POC5 Centrosomal protein POC5, Homo sapiens

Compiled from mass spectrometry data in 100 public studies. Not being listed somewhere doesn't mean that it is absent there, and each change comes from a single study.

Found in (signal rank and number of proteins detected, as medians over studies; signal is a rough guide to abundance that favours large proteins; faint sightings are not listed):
  nasal epithelium ALI culture: rank 1600 of 4300 (1 study)
  LM2 cells: rank 2200 of 7400 (1 study)
  nasal epithelium ALI culture (Homo sapiens with Severe acute respiratory syndrome coronavirus 2): rank 1600 of 4300 (1 study)
  heart left ventricle: rank 1600 of 2500 (1 study)
  NCI-H929 cells: rank 3200 of 8500 (1 study)
  D283 Med cells: rank 3500 of 9600 (1 study)
  sperm: rank 3100 of 6800 (2 studies, 2500 to 3700)
  PANC-1 cells: rank 3500 of 8400 (1 study)
  blastocyst: rank 2900 of 5800 (1 study)
  THP-1 macrophages (Homo sapiens with Vaccinia virus): rank 3500 of 7200 (1 study)
  bronchial epithelial cells: rank 2600 of 3700 (1 study)
  colon cancer cells: rank 3400 of 6100 (1 study)
  TIG-3 cells: rank 3600 of 6700 (1 study)
  THP-1 macrophages: rank 3700 of 7100 (1 study)
  HEK293T cells: rank 4100 of 8100 (6 studies, 2200 to 6900)
  KBM-7 cells: rank 4000 of 7500 (1 study)
  U937 cells: rank 3900 of 7300 (1 study)
  THP-1 cells: rank 3200 of 4800 (1 study)
  Jurkat cells: rank 4000 of 7500 (5 studies, 2700 to 5000)
  LP-1 cells: rank 4300 of 8100 (1 study)
  testis: rank 3700 of 5700 (1 study)
  MM.1S cells: rank 4500 of 8300 (1 study)
  tumor: rank 3900 of 6200 (1 study)
  K029A cells: rank 4100 of 6600 (1 study)
  Flp-In T-REx 293 cells: rank 4600 of 8300 (1 study)
  trophectoderm-like cells: rank 4800 of 8600 (1 study)
  MDA-MB-231 cells: rank 5100 of 9500 (2 studies, 4400 to 5800)
  MD55A3 cells: rank 4700 of 7700 (1 study)
  HCT116 cells: rank 4700 of 7500 (8 studies, middle half 4300 to 5200)
  A375 cells: rank 5100 of 9000 (1 study)
  JJN-3 cells: rank 5000 of 8400 (1 study)
  Mast97 cells: rank 5100 of 8700 (1 study)
  HEK293 cells: rank 5400 of 9800 (2 studies, 5200 to 5600)
  1321N1 cells: rank 5700 of 11000 (1 study)
  cancer cell lines: rank 4500 of 6600 (1 study)
  MAST109 cells: rank 5200 of 8700 (1 study)
  T-REx-293 cells: rank 5300 of 8900 (1 study)
  HAP1 cells: rank 5000 of 7900 (4 studies, 3600 to 5700)
  U2OS cells: rank 4700 of 6700 (1 study)
  iPSC-derived retinal pigment epithelium: rank 5000 of 7600 (1 study)
  induced pluripotent stem cells: rank 5100 of 8000 (1 study)
  HEK293 Flp-In cells: rank 5300 of 8400 (1 study)
  CD4+ T cells: rank 5100 of 7700 (1 study)
  KCNR cells: rank 5500 of 8700 (1 study)
  SH-SY5Y cells: rank 5500 of 8700 (3 studies, 4500 to 5800)
  K562 cells: rank 5100 of 7600 (2 studies, 4900 to 5300)
  MCF7 cells: rank 5500 of 8600 (1 study)
  OCI-Ly1 cells: rank 5300 of 7900 (1 study)
  OPM-2 cells: rank 5400 of 8100 (1 study)
  SEM cells: rank 5500 of 8100 (1 study)
  lymphoma cell lines: rank 6000 of 9100 (1 study)
  Huh7 cells: rank 6800 of 11000 (1 study)
  SK-MEL-28 cells: rank 6900 of 11000 (1 study)
  Merkel cell carcinoma xenograft tumor (Homo sapiens with Mus musculus): rank 7400 of 11000 (1 study)
  LS180 cells: rank 7500 of 11000 (1 study)

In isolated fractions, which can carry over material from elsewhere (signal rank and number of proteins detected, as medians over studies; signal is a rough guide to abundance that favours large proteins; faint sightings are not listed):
  KE-37 cells, centrosomes: rank 160 of 3000 (1 study)

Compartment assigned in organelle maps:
  mitochondrion (UniProt gives cytoplasm and cytoskeleton): NCI-H2009 cells, NCI-H727 cells
  cytosol, including cytoskeleton: HCC827 cells

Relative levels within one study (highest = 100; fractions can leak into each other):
  BT-549 cells 100, MCF7 cells 77, HCC1187 cells 72, HCC1569 cells 69, down to SK-BR-3 cells 52
  Jurkat cells 100, HEK293T cells 52, SK-N-AS cells 43, CAL-33 cells 26

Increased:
  human HCT116 colorectal cancer cells; BRG1 knockout after 8 months vs early time point: 1.4× (n=2)
  human hTERT-RPE-1 cells synchronised with palbociclib; 15 h (M/early G1) vs 0 h after release from palbociclib arrest: 1.4× (n=2)
  H9 human embryonic stem cells differentiating into induced neurons by NGN2 induction; day 1 vs day 0 of neuronal differentiation: 1.4× (n=2)
  human K029A melanoma cells; pitavastatin plus GGPP vs pitavastatin alone, in BRAF-inhibitor resistant cells: 1.5× (n=3)
  human pluripotent stem cells differentiating into cerebral organoids; 4 days vs 0 min of differentiation: 1.8× (n=4)
  human pluripotent stem cells differentiating into cerebral organoids; 8 days vs 0 min of differentiation: 1.6× (n=4)
  PMA-differentiated human THP-1 macrophages; MVA infection (12 h) vs mock-infected (12 h): 1.3× (n=2)
  human U2OS cells; EL133 vs DMSO: 2.1× (n=4)
  human U2OS cells; EL133 vs Bardoxolone: 2.1× (n=4)

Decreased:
  primary B cells isolated from human peripheral blood and cultured; EBV infection (2 days) vs uninfected: 1.3× (n=3)
  primary B cells isolated from human peripheral blood and cultured; EBV infection (4 days) vs uninfected: 2.7× (n=3)
  primary B cells isolated from human peripheral blood and cultured; EBV infection (7 days) vs uninfected: 2.9× (n=3)
  primary B cells isolated from human peripheral blood and cultured; EBV infection (14 days) vs uninfected: 2.6× (n=3)
  primary B cells isolated from human peripheral blood and cultured; EBV infection (28 days) vs uninfected: 2.6× (n=3)
  human HCC827 lung adenocarcinoma cells; gefitinib-resistant HCC827/GR vs parental HCC827: quantified only in HCC827 parental (n=3)
  human HEK293 cells; cycloheximide (100 µg/ml, 24 h) vs DMSO: 1.4× (n=3)
  human HT29 colorectal cancer cells; PHD2 and GSTP1 double knockout vs control: 1.6× (n=3)
  total lysate of human IMR90 lung fibroblasts; replicative senescent vs proliferative: 1.9× (n=4)
  proliferative early-passage human IMR90 lung fibroblasts; Inflachromene (5 days) vs untreated: 2.8× (n=3)
  proliferative early-passage human IMR90 lung fibroblasts; serum starvation (0.01% FBS, 1 day) vs complete medium: 1.6× (n=3)
  proliferative early-passage human IMR90 lung fibroblasts; hydrogen peroxide (2 h, lysed 24 h later) vs untreated: 2.1× (n=3)
  H9 human embryonic stem cells differentiating into induced neurons by NGN2 induction; day 4 vs day 0 of neuronal differentiation: 1.3× (n=2)
  human KOLF2.1J iPSCs differentiated into neurons in culture; day 14 of neuronal differentiation vs undifferentiated iPSCs: 1.6× (n=5)
  human KOLF2.1J iPSCs differentiated into neurons in culture; day 21 of neuronal differentiation vs undifferentiated iPSCs: 1.9× (n=5)
  human Ff-I01 iPSCs differentiated into hepatocyte-like cells in 2D culture; day 13 of differentiation vs day 0 iPSCs: 1.9× (n=3)
  human Ff-I01 iPSCs differentiated into hepatocyte-like cells in 2D culture; day 17 of differentiation vs day 0 iPSCs: 2.6× (n=2)
  human Ff-I01 iPSCs differentiated into hepatocyte-like cells in 2D culture; day 21 of differentiation vs day 0 iPSCs: 2.9× (n=3)
  human K029A melanoma cells; pitavastatin (24 h) vs DMSO, in BRAF-inhibitor resistant cells: 1.3× (n=3)
  immortalized human KM155C25 skeletal muscle satellite cells; differentiation day 3 (72 h) vs proliferating myoblasts (day -1): 1.5× (n=3)
  immortalized human KM155C25 skeletal muscle satellite cells; differentiation day 4 (96 h) vs proliferating myoblasts (day -1): 1.8× (n=3)
  human MDA-MB-231 breast cancer cells; palbociclib (7 days) vs DMSO, in serum-containing medium: 2× (n=2)
  human MDA-MB-231 breast cancer cells; palbociclib (7 days) vs DMSO, serum-free medium for the last 24 h: 1.8× (n=3)
  human MM.1S multiple myeloma cells; E14 (1 µM, 18 h) vs DMSO: 2.3× (n=4)
  human PANC-1 pancreatic cancer cells; RMC-7977 (24 h) vs DMSO: 1.6× (n=3)
  human PANC-1 pancreatic cancer cells; RMC-7977 (168 h) vs DMSO: 1.8× (n=3)
  human PaTu-8988T pancreatic cancer cells; 5 uM brequinar (24 h) vs DMSO: 1.6× (n=3)
  human POE Ewing sarcoma cells with doxycycline-inducible EWSR1-FLI1 shRNA; doxycycline-induced EWSR1-FLI1 knockdown vs untreated: 2.4× (n=3)
  human RD-ES Ewing sarcoma cells with doxycycline-inducible EWSR1-FLI1 shRNA; doxycycline-induced EWSR1-FLI1 knockdown vs untreated: 6.1× (n=3)
  human SH-SY5Y neuroblastoma cells; differentiation for 10 days vs undifferentiated, wild type: 1.8× (n=3)
  human THP-1 cells; Semliki Forest virus infection vs mock: quantified only in mock (n=4)

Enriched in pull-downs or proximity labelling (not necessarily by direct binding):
  APEX2 proximity-labelling streptavidin pull-downs from human HEK293 Flp-In T-REx cells; APEX2-ULK1 vs APEX2 alone, both with non-targeting siRNA: 3.5× (n=3)
  endogenous immunopurifications from human HEK293A cells; YAP1 antibody IP in parental cells vs YAP1 antibody IP in YAP1 knockout cells: 4.2× (n=3)
  streptavidin pull-downs of biotinylated proteins from human RKO cells expressing TurboID-TRIM52 vs streptavidin pull-downs of biotinylated proteins from human RKO cells expressing TurboID-EGFP; TurboID-TRIM52 pull-down vs TurboID-EGFP pull-down, both untreated: 3.1× (n=3)
  APEX2 proximity-labelling streptavidin pull-downs from human U2OS Flp-In T-REx cells expressing mitochondria-anchored FRB-FIS1; APEX2-ULK1 wild type vs APEX2 alone, both tethered to mitochondria: 3.7× (n=3)

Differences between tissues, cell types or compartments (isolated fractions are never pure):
  laser-microdissected epithelial cells from human fallopian tube lesions and high-grade serous carcinoma; FOXJ1-positive vs FOXJ1-negative epithelium: 1.8× higher (n=25)
  human HEK293T cells expressing cleavable epitope-tagged SEC61b; microsomes vs cell lysate: 1.4× lower (n=3)

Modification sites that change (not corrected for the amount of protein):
  S105 phosphorylation (Q8NA72): FACS-sorted erythroid cells from in vitro differentiation of human CD34+ hematopoietic stem and progenitor cells; orthochromatic stage vs polychromatophilic stage: 2× higher (n=4)
  S105 phosphorylation (Q8NA72): human HaCaT cells; 10% serum (10 min) vs untreated: 2× lower (n=4)
  S105 phosphorylation (Q8NA72): human Jurkat T cells; activation for 15 min vs unstimulated: 1.8× higher (n=3)
  S105 phosphorylation (Q8NA72): human Jurkat T cells; activation for 18 h vs unstimulated: 1.9× higher (n=3)
  S105 phosphorylation (Q8NA72): human ML-1 cells; 10% serum (10 min) vs untreated: 4.6× lower (n=4)
  S105 phosphorylation (Q8NA72): human OVCAR5 ovarian cancer cells; cisplatin for 24 h vs untreated, V5-CT45 cells: 2× higher (n=4)
  S105 phosphorylation (Q8NA72): human RPE1 epithelial cells; DYRK1B-SFB overexpression (doxycycline, 36 h) vs DYRK1B control line: 1.3× higher (n=2)
  S105 phosphorylation (Q8NA72): human RPE-1 retinal pigment epithelial cells; DYRK1A(WT)-SFB overexpression vs parental: 1.3× lower (n=4)
  S105 phosphorylation (Q8NA72): human RPE-1 retinal pigment epithelial cells; kinase-dead DYRK1A(K188R)-SFB vs wild-type DYRK1A-SFB overexpression: 1.4× higher (n=4)
  S105 phosphorylation (Q8NA72): human pluripotent stem cells differentiating into cerebral organoids; 4 days vs 0 min of differentiation: 1.5× higher (n=4)
  S105 phosphorylation (Q8NA72): human pluripotent stem cells differentiating into cerebral organoids; 8 days vs 0 min of differentiation: 1.4× higher (n=4)
  S105 phosphorylation (Q8NA72): human U2OS osteosarcoma cells; ionizing irradiation vs untreated, RNA-Bee lysis: 2.1× lower (n=3)
  S109 phosphorylation (Q8NA72): human BL-2 Burkitt lymphoma cells; 30 min anti-IgM stimulation vs unstimulated, both with DMSO solvent: 1.4× higher (n=2)
  S109 phosphorylation (Q8NA72): human HaCaT cells; 10% serum (10 min) vs untreated: 13× higher (n=4)
  S109 phosphorylation (Q8NA72): human Jurkat T cells; activation for 6 h vs unstimulated: 2.1× higher (n=3)
  S109 phosphorylation (Q8NA72): human MIA PaCa-2 pancreatic cancer cells; MRTX1257 (24 h) vs DMSO: 1.5× lower (n=4)
  S109 phosphorylation (Q8NA72): human OVCAR5 ovarian cancer cells; cisplatin for 24 h vs untreated, V5-CT45 cells: 2× higher (n=4)
  S109 phosphorylation (Q8NA72): human RPE-1 retinal pigment epithelial cells; DYRK1A(WT)-SFB overexpression vs parental: 1.7× lower (n=4)
  S109 phosphorylation (Q8NA72): human RPE-1 retinal pigment epithelial cells; kinase-dead DYRK1A(K188R)-SFB vs wild-type DYRK1A-SFB overexpression: 2.2× higher (n=4)
  S109 phosphorylation (Q8NA72): human pluripotent stem cells differentiating into cerebral organoids; 8 days vs 0 min of differentiation: 1.6× higher (n=4)
  S109 phosphorylation (Q8NA72): human SW837 colorectal cancer cells; MRTX1257 (24 h) vs DMSO: 1.6× lower (n=4)
  T101 phosphorylation (Q8NA72): human RPE-1 retinal pigment epithelial cells; DYRK1A(WT)-SFB overexpression vs parental: 1.7× lower (n=4)
  T101 phosphorylation (Q8NA72): human RPE-1 retinal pigment epithelial cells; kinase-dead DYRK1A(K188R)-SFB vs wild-type DYRK1A-SFB overexpression: 2.5× higher (n=4)
  Y267 tyrosine phosphorylation (Q8NA72): human DOHH2 B-cell lymphoma cells; CSK inhibitor (120 min) vs DMSO: 1.7× higher (n=3)